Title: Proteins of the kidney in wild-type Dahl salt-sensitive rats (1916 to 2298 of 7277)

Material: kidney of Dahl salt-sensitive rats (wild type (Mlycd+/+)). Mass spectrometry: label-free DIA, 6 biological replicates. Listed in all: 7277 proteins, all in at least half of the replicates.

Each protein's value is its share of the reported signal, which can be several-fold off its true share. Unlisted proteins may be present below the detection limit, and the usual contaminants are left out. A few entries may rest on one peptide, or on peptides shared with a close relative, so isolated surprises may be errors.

- Klc2, Kinesin light chain — 48 ppm
- Dag1, Dystroglycan 1 — 48 ppm
- Nudt21, Cleavage and polyadenylation specificity factor subunit 5 — 48 ppm
- H6pd, GDH/6PGL endoplasmic bifunctional protein — 48 ppm
- Diaph1, Protein diaphanous homolog 1 — 48 ppm
- Qki, KH domain-containing RNA-binding protein QKI — 48 ppm
- Bhmt2, S-methylmethionine--homocysteine S-methyltransferase BHMT2 — 48 ppm
- Rock2, Rho-associated protein kinase 2 — 48 ppm
- Rmnd1, Required for meiotic nuclear division 1 homolog — 48 ppm
- Rab15, Ras-related protein Rab-15 — 48 ppm
- P20762, Ig gamma-2C chain C region — 48 ppm
- Hmgb2, High mobility group protein B2 — 48 ppm
- Arhgef6, Rho guanine nucleotide exchange factor 6 — 48 ppm
- Dcn, Decorin — 48 ppm
- Tra2b, Transformer-2 protein homolog beta — 48 ppm
- A0A8I6GJ67 — 48 ppm
- Rnps1, RNA-binding protein with serine-rich domain 1 — 48 ppm
- Sec23ip, SEC23-interacting protein — 48 ppm
- Snx4, Sorting nexin-4 — 47 ppm
- Spag9, C-Jun-amino-terminal kinase-interacting protein 4 — 47 ppm
- Dmac2l, ATP synthase subunit s, mitochondrial — 47 ppm
- Hsdl1, Inactive hydroxysteroid dehydrogenase-like protein 1 — 47 ppm
- Hsd17b11, Estradiol 17-beta-dehydrogenase 11 — 47 ppm
- Slc12a3, Solute carrier family 12 member 3 — 47 ppm
- Mrpl11, Large ribosomal subunit protein uL11m — 47 ppm
- Dtd1, D-aminoacyl-tRNA deacylase — 47 ppm
- Sec24a, SEC24 homolog A, COPII coat complex component — 47 ppm
- Stx4, Syntaxin-4 — 47 ppm
- Adprs, ADP-ribosylhydrolase ARH3 — 47 ppm
- A0A8I6AS54 — 47 ppm
- Map7, Microtubule-associated protein 7 — 47 ppm
- Mnda, Interferon activated gene 204 — 47 ppm
- Rap1gds1, Rap1 GTPase-GDP dissociation stimulator 1 — 47 ppm
- Q5M9F6 — 47 ppm
- Abca8a, ATP-binding cassette, subfamily A (ABC1), member 8a — 47 ppm
- Galc, Galactocerebrosidase — 47 ppm
- Tmx1, Thioredoxin-related transmembrane protein 1 — 47 ppm
- Pml, Protein PML — 47 ppm
- Tsc22d4, TSC22 domain family protein 4 — 47 ppm
- Pfn2, Profilin-2 — 46 ppm
- Ndrg3, Protein NDRG3 — 46 ppm
- Abcb6, ATP-binding cassette sub-family B member 6 — 46 ppm
- Mup4-ps5, Lipocalin/cytosolic fatty-acid binding domain-containing protein — 46 ppm
- Kng1, Kininogen-1 — 46 ppm
- Iba57, Iron-sulfur cluster assembly factor IBA57, mitochondrial — 46 ppm
- Vars1, Valine--tRNA ligase — 46 ppm
- Clpx, ATP-dependent clpX-like chaperone, mitochondrial — 46 ppm
- Prr15, Proline rich 15 — 46 ppm
- Trim25, E3 ubiquitin/ISG15 ligase TRIM25 — 46 ppm
- Ergic1, Endoplasmic reticulum-Golgi intermediate compartment protein — 46 ppm
- Golph3, Golgi phosphoprotein 3 — 46 ppm
- Mien1, Migration and invasion enhancer 1 — 46 ppm
- Mybbp1a, Myb-binding protein 1A — 46 ppm
- Ppp2r1b, Serine/threonine-protein phosphatase 2A 65 kDa regulatory subunit A beta isoform — 46 ppm
- Copg2, Coatomer subunit gamma-2 — 46 ppm
- Ces2c, Acylcarnitine hydrolase — 46 ppm
- Ptpmt1, Phosphatidylglycerophosphatase and protein-tyrosine phosphatase 1 — 46 ppm
- Rpl37a, Large ribosomal subunit protein eL43 — 46 ppm
- Ipo5, Importin 5 — 46 ppm
- Man2a1, Alpha-mannosidase 2 — 46 ppm
- Eva1a, Eva-1 homolog A, regulator of programmed cell death — 46 ppm
- Mbnl1, Muscleblind-like splicing regulator 1 — 46 ppm
- Cdc42ep1, Cdc42 effector protein 1 — 46 ppm
- Mep1b, Meprin A subunit beta — 45 ppm
- Ociad2, OCIA domain containing 2 — 45 ppm
- Mdp1, Magnesium-dependent phosphatase 1 — 45 ppm
- Csk, Tyrosine-protein kinase CSK — 45 ppm
- Fkbp4, Peptidyl-prolyl cis-trans isomerase FKBP4 — 45 ppm
- Magt1, Dolichyl-diphosphooligosaccharide--protein glycosyltransferase subunit MAGT1 — 45 ppm
- Rbbp7, Histone-binding protein RBBP7 — 45 ppm
- Prom1, Prominin 1 — 45 ppm
- Q642A4, UPF0598 protein C8orf82 homolog — 45 ppm
- Taco1, Translational activator of cytochrome c oxidase 1 — 45 ppm
- Serpina3m, Serine protease inhibitor A3M — 45 ppm
- Prmt5, Protein arginine N-methyltransferase 5 — 45 ppm
- Cops2, COP9 signalosome complex subunit 2 — 45 ppm
- Hnrnpll, Heterogeneous nuclear ribonucleoprotein L-like — 45 ppm
- Cdh1, Cadherin-1 — 45 ppm
- Pdhx, Dihydrolipoamide acetyltransferase component of pyruvate dehydrogenase complex — 45 ppm
- Pdcd5, Programmed cell death protein 5 — 45 ppm
- Tom1l2, Target of myb1 like 2 membrane trafficking protein — 45 ppm
- F2, Prothrombin — 45 ppm
- Kif13b, Kinesin family member 13B — 45 ppm
- Ppp2r2a, Serine/threonine-protein phosphatase 2A 55 kDa regulatory subunit B alpha isoform — 45 ppm
- Ptp4a2, Protein tyrosine phosphatase type IVA 2 — 45 ppm
- Stk3, Serine/threonine-protein kinase 3 — 45 ppm
- Rhoq, Rho-related GTP-binding protein RhoQ — 45 ppm
- Arl6ip5, PRA1 family protein 3 — 45 ppm
- Hmgn5, High mobility group nucleosome-binding domain-containing protein 5 — 44 ppm
- Naa15, N(alpha)-acetyltransferase 15, NatA auxiliary subunit — 44 ppm
- Cobll1, Cordon-bleu WH2 repeat protein-like 1 — 44 ppm
- Gart, Trifunctional purine biosynthetic protein adenosine-3 — 44 ppm
- Tmbim6, Bax inhibitor 1 — 44 ppm
- Itsn2, Intersectin 2 — 44 ppm
- Dusp3, Dual specificity protein phosphatase — 44 ppm
- Sumo1, Small ubiquitin-related modifier 1 — 44 ppm
- Tsn, Translin — 44 ppm
- Hddc2, 5'-deoxynucleotidase HDDC2 — 44 ppm
- Dars2, Aspartate--tRNA ligase, mitochondrial — 44 ppm
- Wasf2, Wiskott-Aldrich syndrome protein family member — 44 ppm
- Rtraf, RNA transcription, translation and transport factor protein — 44 ppm
- Surf1, Surfeit locus protein 1 — 44 ppm
- Psma2, Proteasome subunit alpha type-2 — 44 ppm
- Abhd11, sn-1-specific diacylglycerol lipase ABHD11 — 44 ppm
- Abcc4, ATP-binding cassette subfamily C member 4 — 44 ppm
- Skp1, S-phase kinase-associated protein 1 — 44 ppm
- Lsm14b, LSM family member 14B — 44 ppm
- Sugt1, Protein SGT1 homolog — 44 ppm
- Ssrp1, FACT complex subunit SSRP1 — 44 ppm
- Vac14, Protein VAC14 homolog — 44 ppm
- Cfl2, Cofilin 2 — 44 ppm
- Crk, Adapter molecule crk — 44 ppm
- Yme1l1, ATP-dependent zinc metalloprotease YME1L1 — 44 ppm
- Gga2, Golgi associated, gamma adaptin ear containing, ARF binding protein 2 — 44 ppm
- Ddx21, Nucleolar RNA helicase 2 — 44 ppm
- Adsl, Adenylosuccinate lyase — 44 ppm
- Sirt2, NAD-dependent protein deacetylase sirtuin-2 — 44 ppm
- A0A8I6ACX1 — 43 ppm
- Supv3l1, ATP-dependent RNA helicase SUPV3L1, mitochondrial — 43 ppm
- Cyp2b14, Cytochrome P450 — 43 ppm
- Rab5a, Ras-related protein Rab-5A — 43 ppm
- Yipf4, Protein YIPF4 — 43 ppm
- Washc2, WASH complex subunit 2 — 43 ppm
- Ddx42, ATP-dependent RNA helicase DDX42 — 43 ppm
- Tubb2b, Tubulin beta-2B chain — 43 ppm
- Fam91a1, Fam91a1 protein — 43 ppm
- A0A8J8XB26 — 43 ppm
- Ptpn11, Tyrosine-protein phosphatase non-receptor type 11 — 43 ppm
- Rab17, Ras-related protein Rab-17 — 43 ppm
- Arl15, ADP-ribosylation factor-like protein 15 — 43 ppm
- Mrpl58, Large ribosomal subunit protein mL62 — 43 ppm
- Srp68, Signal recognition particle subunit SRP68 — 43 ppm
- Psmb10, Proteasome subunit beta type-10 — 43 ppm
- Lima1, LIM domain and actin-binding protein 1 — 43 ppm
- Bckdk, Branched-chain alpha-ketoacid dehydrogenase kinase — 43 ppm
- Tecr, Very-long-chain enoyl-CoA reductase — 43 ppm
- Iyd, Iodotyrosine deiodinase 1 — 43 ppm
- Faf1, FAS-associated factor 1 — 43 ppm
- Osbpl8, Oxysterol-binding protein — 43 ppm
- Stoml2, Stomatin-like protein 2, mitochondrial — 43 ppm
- Kynu, Kynureninase — 43 ppm
- Slc5a1, Sodium/glucose cotransporter 1 — 43 ppm
- Xrcc5, X-ray repair cross-complementing protein 5 — 43 ppm
- Aif1l, Allograft inflammatory factor 1-like — 43 ppm
- Pcna, Proliferating cell nuclear antigen — 43 ppm
- Skic8, Superkiller complex protein 8 — 43 ppm
- Lancl1, Glutathione S-transferase LANCL1 — 43 ppm
- Safb, Scaffold attachment factor B1 — 42 ppm
- Sf1, Splicing factor 1 — 42 ppm
- Fgg, Fibrinogen gamma chain — 42 ppm
- Tm9sf3, Transmembrane 9 superfamily member — 42 ppm
- Clpb, Mitochondrial disaggregase — 42 ppm
- Arhgap27, Rho GTPase-activating protein 27 — 42 ppm
- Slc23a1, Solute carrier family 23 member 1 — 42 ppm
- Exoc3l2, Exocyst complex component 3-like 2 — 42 ppm
- Arl1, ADP-ribosylation factor-like protein 1 — 42 ppm
- Rnmt, mRNA cap guanine-N(7) methyltransferase — 42 ppm
- Ncbp2, Nuclear cap-binding protein subunit 2 — 42 ppm
- Postn, Periostin — 42 ppm
- Appl2, DCC-interacting protein 13-beta — 42 ppm
- Fgd5, FYVE, RhoGEF and PH domain containing 5 — 42 ppm
- Serpinh1, Serpin H1 — 42 ppm
- Itsn1, Intersectin-1 — 42 ppm
- Iars1, Isoleucine--tRNA ligase, cytoplasmic — 42 ppm
- Icam1, Intercellular adhesion molecule 1 — 42 ppm
- Stub1, E3 ubiquitin-protein ligase CHIP — 42 ppm
- Ptges3, Prostaglandin E synthase 3 — 42 ppm
- Aarsd1, Alanyl-tRNA editing protein Aarsd1 — 42 ppm
- Tmem43, Transmembrane protein 43 — 42 ppm
- Ddx23, RNA helicase — 42 ppm
- Nudt13, NAD(P)H pyrophosphatase NUDT13, mitochondrial — 42 ppm
- LOC134480898, Glyceraldehyde-3-phosphate dehydrogenase — 42 ppm
- Gclm, Glutamate--cysteine ligase regulatory subunit — 42 ppm
- A0A8I6AC00 — 42 ppm
- Srm, Spermidine synthase — 42 ppm
- Amdhd2, N-acetylglucosamine-6-phosphate deacetylase — 42 ppm
- Rad23a, UV excision repair protein RAD23 — 41 ppm
- Prpf6, Pre-mRNA-processing factor 6 — 41 ppm
- Sh3glb1, Endophilin-B1 — 41 ppm
- Akr1c3l1, Aldo-keto reductase family 1 member C3-like 1 — 41 ppm
- Pdlim7, PDZ and LIM domain protein 7 — 41 ppm
- Gtf2i, General transcription factor II-I — 41 ppm
- Baiap2, BAR/IMD domain-containing adapter protein 2 — 41 ppm
- Rcc2, Protein RCC2 — 41 ppm
- Stk38, non-specific serine/threonine protein kinase — 41 ppm
- Fxr1, RNA-binding protein FXR1 — 41 ppm
- Hist3h2ba, Histone H2B — 41 ppm
- Ptpn23, Tyrosine-protein phosphatase non-receptor type 23 — 41 ppm
- Hsd17b12, Very-long-chain 3-oxoacyl-CoA reductase — 41 ppm
- Fcgr1a, High affinity immunoglobulin gamma Fc receptor I — 41 ppm
- Snx8, Sorting nexin-8 — 41 ppm
- Septin8, Septin-8 — 41 ppm
- Klc4, Kinesin light chain 4 — 41 ppm
- Eps15, Epidermal growth factor receptor pathway substrate 15 — 41 ppm
- Gde1, Glycerophosphodiester phosphodiesterase 1 — 41 ppm
- Sec11a, Signal peptidase complex catalytic subunit SEC11A — 41 ppm
- Abcf1, ATP-binding cassette sub-family F member 1 — 41 ppm
- Ift46, Intraflagellar transport protein 46 homolog — 41 ppm
- C5h1orf50, Similar to human chromosome 1 open reading frame 50 — 41 ppm
- Dync1li2, Cytoplasmic dynein 1 light intermediate chain 2 — 41 ppm
- Abi2, Abl-interactor 2 — 41 ppm
- Cbr3, Carbonyl reductase [NADPH] 3 — 41 ppm
- Ptpn6, Tyrosine-protein phosphatase non-receptor type 6 — 41 ppm
- Eml1, Echinoderm microtubule-associated protein-like 1 — 41 ppm
- Coq6, Ubiquinone biosynthesis monooxygenase COQ6, mitochondrial — 41 ppm
- Naxe, NAD(P)H-hydrate epimerase — 40 ppm
- Srp9, Signal recognition particle 9 kDa protein — 40 ppm
- Chmp2b, Charged multivesicular body protein 2B — 40 ppm
- Itih1, Inter-alpha-trypsin inhibitor heavy chain H1 — 40 ppm
- Stk24, Serine/threonine-protein kinase 24 — 40 ppm
- Thrap3, Thyroid hormone receptor-associated protein 3 — 40 ppm
- Ctbp1, C-terminal-binding protein 1 — 40 ppm
- Prr5, Proline-rich protein 5 — 40 ppm
- Exoc1, Exocyst complex component 1 — 40 ppm
- Drg2, Developmentally-regulated GTP-binding protein 2 — 40 ppm
- Tomm70, Mitochondrial import receptor subunit TOM70 — 40 ppm
- Prmt1, Protein arginine N-methyltransferase 1 — 40 ppm
- Uchl5, Ubiquitin carboxyl-terminal hydrolase — 40 ppm
- Csnk2b, Casein kinase II subunit beta — 40 ppm
- Golgb1, Golgin B1 — 40 ppm
- Ndufaf2, NADH:ubiquinone oxidoreductase complex assembly factor 2 — 40 ppm
- Pld3, 5'-3' exonuclease PLD3 — 40 ppm
- Ctnnbl1, Beta-catenin-like protein 1 — 40 ppm
- Igtp, Interferon gamma induced GTPase — 40 ppm
- Hnrnph1, Heterogeneous nuclear ribonucleoprotein H — 40 ppm
- Nagk, N-acetyl-D-glucosamine kinase — 40 ppm
- Tnfaip8, Tumor necrosis factor alpha-induced protein 8 — 40 ppm
- Brox, BRO1 domain-containing protein BROX — 40 ppm
- Ubfd1, Ubiquitin family domain containing 1 — 40 ppm
- Rpl22l2, Ribosomal protein L22-like 2 — 40 ppm
- Palm3, Paralemmin 3 — 40 ppm
- Hint3, Adenosine 5'-monophosphoramidase HINT3 — 40 ppm
- A0JPQ1, Uncharacterized protein C7orf57 homolog — 40 ppm
- Slc12a1, Solute carrier family 12 member 1 — 40 ppm
- Rab29, Ras-related protein Rab-7L1 — 40 ppm
- Purb, Transcriptional regulator protein Pur-beta — 39 ppm
- Q5M860 — 39 ppm
- H2ac18, Histone H2A type 1 — 39 ppm
- Naxd, ATP-dependent (S)-NAD(P)H-hydrate dehydratase — 39 ppm
- Mrps31, Small ribosomal subunit protein mS31 — 39 ppm
- Fkbp15, peptidylprolyl isomerase — 39 ppm
- Glyatl1, Glycine N-acyltransferase-like protein — 39 ppm
- Dennd10, DENN domain containing 10 — 39 ppm
- Armc1, Armadillo repeat-containing protein 1 — 39 ppm
- Hnrnpd, Heterogeneous nuclear ribonucleoprotein D0 — 39 ppm
- Ppp6r3, Protein phosphatase 6, regulatory subunit 3 — 39 ppm
- Rig1, RNA helicase — 39 ppm
- Cul5, Cullin-5 — 39 ppm
- Ppfibp2, PPFIA binding protein 2 — 39 ppm
- Pfdn5, Prefoldin subunit 5 — 39 ppm
- Hacl1, 2-hydroxyacyl-CoA lyase 1 — 39 ppm
- Sec16a, Protein transport protein sec16 — 39 ppm
- Pals1, Protein PALS1 — 39 ppm
- B1H264 — 39 ppm
- Trnt1, CCA tRNA nucleotidyltransferase 1, mitochondrial — 39 ppm
- Snap91, Clathrin coat assembly protein AP180 — 39 ppm
- Lonp2, Lon protease homolog 2, peroxisomal — 39 ppm
- Mob2, MOB kinase activator 2 — 39 ppm
- Fam3c, Protein FAM3C — 39 ppm
- Clmn, Calmin — 39 ppm
- P33monox, Putative monooxygenase p33MONOX — 39 ppm
- Tinagl1, Tubulointerstitial nephritis antigen-like — 39 ppm
- Pawr, PRKC apoptosis WT1 regulator protein — 39 ppm
- Rab5b, small monomeric GTPase — 38 ppm
- Ano10, Anoctamin — 38 ppm
- Numb, Protein numb homolog — 38 ppm
- Polr2b, DNA-directed RNA polymerase subunit beta — 38 ppm
- Myg1, MYG1 exonuclease — 38 ppm
- Dpt, Dermatopontin — 38 ppm
- Syne2, Nesprin-2 — 38 ppm
- Casp6, Caspase-6 — 38 ppm
- Atl3, Atlastin-3 — 38 ppm
- Atp5mg, ATP synthase F(0) complex subunit g, mitochondrial — 38 ppm
- Rhot2, Mitochondrial Rho GTPase 2 — 38 ppm
- Oga, Protein O-GlcNAcase — 38 ppm
- Ca1, Carbonic anhydrase 1 — 38 ppm
- Samhd1, Deoxynucleoside triphosphate triphosphohydrolase SAMHD1 — 38 ppm
- Fdx2, Ferredoxin-2, mitochondrial — 38 ppm
- Cyp20a1, Cytochrome P450 20A1 — 38 ppm
- Pi4ka, Phosphatidylinositol 4-kinase alpha — 38 ppm
- Cfh, Complement factor H — 38 ppm
- Bag6, Large proline-rich protein BAG6 — 38 ppm
- Dctn4, Dynactin subunit 4 — 38 ppm
- A0A8I6AUZ6 — 38 ppm
- Slc16a1, Monocarboxylate transporter 1 — 38 ppm
- Prkag1, 5'-AMP-activated protein kinase subunit gamma-1 — 38 ppm
- Arpin, Arpin — 37 ppm
- B0BN68 — 37 ppm
- Nudt9, ADP-ribose pyrophosphatase, mitochondrial — 37 ppm
- Sirt5, NAD-dependent protein deacylase sirtuin-5, mitochondrial — 37 ppm
- Ubl4a, Ubiquitin-like protein 4A — 37 ppm
- Pxdn, Peroxidasin — 37 ppm
- Rheb, GTP-binding protein Rheb — 37 ppm
- Ccdc93, Coiled-coil domain-containing protein 93 — 37 ppm
- Prpf40a, Pre-mRNA processing factor 40 homolog A — 37 ppm
- Fxn, Frataxin, mitochondrial — 37 ppm
- Eif2a, Eukaryotic translation initiation factor 2A — 37 ppm
- C2cd2l, C2CD2-like — 37 ppm
- Ruvbl2, RuvB-like helicase — 37 ppm
- Myo5b, Unconventional myosin-Vb — 37 ppm
- A0A8I6AS97 — 37 ppm
- Mcfd2, Multiple coagulation factor deficiency protein 2 homolog — 37 ppm
- Smap1, Small ArfGAP 1 — 37 ppm
- Ptcd3, Small ribosomal subunit protein mS39 — 37 ppm
- Ap3m1, AP-3 complex subunit mu-1 — 37 ppm
- Ric8a, Chaperone Ric-8A — 37 ppm
- Pspc1, Paraspeckle component 1 — 37 ppm
- Smarca5, SWI/SNF related, matrix associated, actin dependent regulator of chromatin, subfamily a, member 5 — 37 ppm
- Plekha6, Pleckstrin homology domain containing A6 — 37 ppm
- Crtap, Cartilage associated protein — 37 ppm
- Pcyt2, Ethanolamine-phosphate cytidylyltransferase — 37 ppm
- Tbrg4, FAST kinase domain-containing protein 4 — 37 ppm
- Aldh5a1, Succinate-semialdehyde dehydrogenase, mitochondrial — 37 ppm
- Csnk1a1, Casein kinase I isoform alpha — 37 ppm
- Nat8f4, N-acetyltransferase 8 (GCN5-related) family member 4 — 37 ppm
- Tor1aip1, Torsin-1A-interacting protein 1 — 37 ppm
- Pecam1, Platelet endothelial cell adhesion molecule — 37 ppm
- A0A8I6GB94 — 37 ppm
- Golga2, Golgin subfamily A member 2 — 37 ppm
- Rock1, Rho-associated protein kinase 1 — 37 ppm
- Exoc4, Exocyst complex component 4 — 37 ppm
- Hdac6, Protein deacetylase HDAC6 — 37 ppm
- A0A8I6B4A1 — 37 ppm
- Nenf, Neudesin — 37 ppm
- Pnkp, Polynucleotide kinase 3'-phosphatase — 37 ppm
- Col15a1, Collagen type XV alpha 1 chain — 36 ppm
- Sigirr, Single Ig IL-1-related receptor — 36 ppm
- Ogfod3, 2-oxoglutarate and iron-dependent oxygenase domain-containing protein 3 — 36 ppm
- Epb41l2, Erythrocyte membrane protein band 4.1-like 2 — 36 ppm
- Rmdn2, Regulator of microtubule dynamics protein 2 — 36 ppm
- Phldb2, Pleckstrin homology-like domain, family B, member 2 — 36 ppm
- A0A8I6AIM7 — 36 ppm
- Lnpep, Leucyl-cystinyl aminopeptidase — 36 ppm
- Letmd1, LETM1 domain containing 1 — 36 ppm
- Snx17, Sorting nexin-17 — 36 ppm
- Olfml3, Olfactomedin-like protein 3 — 36 ppm
- Tmx2, Thioredoxin-related transmembrane protein 2 — 36 ppm
- Cog6, Conserved oligomeric Golgi complex subunit 6 — 36 ppm
- Mrpl39, Large ribosomal subunit protein mL39 — 36 ppm
- Rpl39, Large ribosomal subunit protein eL39 — 36 ppm
- Dtnb, Dystrobrevin beta — 36 ppm
- Ncoa7, Nuclear receptor coactivator 7 — 36 ppm
- Dap3, Small ribosomal subunit protein mS29 — 36 ppm
- Ttpa, Alpha-tocopherol transfer protein — 36 ppm
- Pik3r3, Phosphatidylinositol 3-kinase regulatory subunit gamma — 36 ppm
- Srrm2, Serine/arginine repetitive matrix 2 — 36 ppm
- Setd2, Histone-lysine N-methyltransferase SETD2 — 36 ppm
- Sart1, U4/U6.U5 tri-snRNP-associated protein 1 — 36 ppm
- Ppp1r21, Protein phosphatase 1 regulatory subunit 21 — 36 ppm
- Mrpl2, Large ribosomal subunit protein uL2m — 36 ppm
- Vps4a, Vacuolar protein sorting-associated protein 4A — 36 ppm
- Eif2b3, Translation initiation factor eIF2B subunit gamma — 36 ppm
- Ppp2r5a, Serine/threonine-protein phosphatase 2A 56 kDa regulatory subunit — 36 ppm
- F7EYK0 — 36 ppm
- Nisch, Nischarin — 36 ppm
- Sfxn5, Sideroflexin-5 — 36 ppm
- Lyn, Tyrosine-protein kinase Lyn — 36 ppm
- Parva, Alpha-parvin — 36 ppm
- Cyb5r2, NADH-cytochrome b5 reductase 2 — 36 ppm
- Abhd16a, Phosphatidylserine lipase ABHD16A — 36 ppm
- Nucb2, Nucleobindin-2 — 35 ppm
- Sestd1, SEC14 domain and spectrin repeat-containing protein 1 — 35 ppm
- Coq10b, Coenzyme Q-binding protein COQ10 homolog B, mitochondrial — 35 ppm
- Pikfyve, 1-phosphatidylinositol 3-phosphate 5-kinase — 35 ppm
- Sf3a1, Splicing factor 3A subunit 1 — 35 ppm
- Mtor, Serine/threonine-protein kinase mTOR — 35 ppm
- Cald1, Non-muscle caldesmon — 35 ppm
- Impa2, Inositol monophosphatase 2 — 35 ppm
- Ube3a, Ubiquitin-protein ligase E3A — 35 ppm
- Wdr91, WD repeat-containing protein 91 — 35 ppm
- Fdps, Farnesyl pyrophosphate synthase — 35 ppm
- Cd9, CD9 antigen — 35 ppm
- Arhgef2, Rho guanine nucleotide exchange factor 2 — 35 ppm
- Parp12, Protein mono-ADP-ribosyltransferase PARP12 — 35 ppm
- Ckap5, Cytoskeleton-associated protein 5 — 35 ppm
- Mrpl49, Large ribosomal subunit protein mL49 — 35 ppm
- Rraga, Ras-related GTP-binding protein A — 35 ppm
- Dpyd, Dihydropyrimidine dehydrogenase [NADP(+)] — 35 ppm
- Ipo9, Importin 9 — 35 ppm
- Mrpl24, Large ribosomal subunit protein uL24m — 35 ppm
- Dhodh, Dihydroorotate dehydrogenase (quinone), mitochondrial — 35 ppm
- Rabgap1, RAB GTPase activating protein 1 — 35 ppm
- Hrg, Histidine-rich glycoprotein — 35 ppm